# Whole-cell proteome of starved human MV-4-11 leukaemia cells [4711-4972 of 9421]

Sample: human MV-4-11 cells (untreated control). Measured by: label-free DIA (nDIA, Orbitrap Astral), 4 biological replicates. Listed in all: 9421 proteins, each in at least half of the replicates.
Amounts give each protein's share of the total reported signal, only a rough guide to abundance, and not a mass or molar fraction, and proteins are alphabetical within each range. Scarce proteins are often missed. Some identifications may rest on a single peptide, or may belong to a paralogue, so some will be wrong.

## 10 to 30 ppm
ABCB8; ABHD17B; ACP2; ACYP2; AGAP1; AIDA; AKAP9; AKT1S1; ALG11; ANKRD13A; ANKS1A; ANO10.
AP1S3; AP3M2; APTX; ARFIP2; ARL5A; ARMH3; ATE1; ATG13; BAZ2A; BCL2L1; BICD1; BLOC1S4.
BLTP2; BORCS5; BUD13; C17orf75; C19orf12; C9orf50; CBR4; CBX8; CCDC150; CD74; CDK13; CENPH.
CEP290; CEP44; CETN1; CFAP298; CHML; CHURC1; CLIP1; CMC2; COG8; COMMD6; CSF1R; CUSTOS.
CXXC1; CYHR1; DCP1B; DCUN1D4; DDX19B; DENND10; DENND4A; DESI1; DMAC2L; DSN1; DUS2; DYNC2H1.
ECD; EHHADH; EIF4ENIF1; ENDOD1; EPN3; EZH2; F8A1; FANCD2; GEMIN2; GINS1; GNG7; GNPDA2.
GOLGA5; GPATCH11; GPATCH8; GRAMD1C; GRAMD4; GSKIP; GTF2H3; GUF1; HEATR6; HLA-DRB1; HLTF; HMG20B.
HS1BP3; HSD17B7; IFRD2; IKZF1; IL17RA; INPP4A; IRAK3; ITGA2B; ITM2C; ITPR2; ITPRIP; JAK1.
KCNAB1; KIF20A; KLHDC4; KLHL6; KYNU; LHPP; LRCH1; LRRC25; LRRC8A; LRRC8D; MAFG; MAP3K4.
MATK; MBD1; MBTD1; MED19; MED29; MED9; METTL15; METTL5; MICALL1; MICOS10; MICU1; MICU2.
MIER1; MIF4GD; MLST8; MMAA; MNAT1; MT-CO3; MTCL1; MTERF3; MTMR9; MVB12A; MYEF2; MZT2A.
NAA35; NCOR2; NDE1; NDUFB7; NF1; NFKB2; NISCH; NOL8; NPEPL1; NRDE2; NSD2; NUDT10.
NUF2; NUMBL; OMA1; PAK4; PARP14; PARS2; PDE3B; PDK3; PDPK2P; PFKFB2; PHC2; PHF3.
PHRF1; PIGO; PIK3C2A; PIK3CG; PIK3R2; PINX1; PIP4K2C; PIR; PLEKHF2; PLEKHM2; PLGRKT; PMS1.
POLB; POLD4; POLR3D; PPFIBP2; PPP1R12B; PPP1R3D; PPP2CB; PPP3CC; PRPF39; PRUNE1; PSTPIP2; PTCD1.
PTPMT1; RAB12; RASA3; RBKS; RBM6; REEP6; RILPL1; RIOK1; RNF14; RNF214; RNF31; RPAP1.
RPP14; RPP25; RPUSD2; RTN4IP1; RUSF1; SEC22A; SELENON; SELENOO; SETD1A; SIRPA; SIRT5; SLC25A17.
SLC25A32; SLC67A1; SMAD4; SNX15; SOS1; SP100; SPEG; SPTAN1; SRR; STK11IP; STXBP1; SUMF1.
SYVN1; TAF6; TAF7; TCF25; TDP2; TGFB1; TMEM126B; TMEM135; TMEM177; TMEM223; TMEM87B; TMF1.
TNIP1; TOGARAM2; TOP3B; TPRG1L; TRABD; TRAFD1; TSPYL1; TTK; TYK2; UBE2A; UBE2G2; UBR2.
UCKL1; ULK3; UQCR11; USF2; USP34; UTP23; UVRAG; VAT1L; VAV1; VPS72; WDR37; WDR47.
WIPI2; YIF1B; YTHDF1; ZDHHC5; ZEB2; ZNF148; ZNF516; ZNF593; ZNFX1; ZWINT.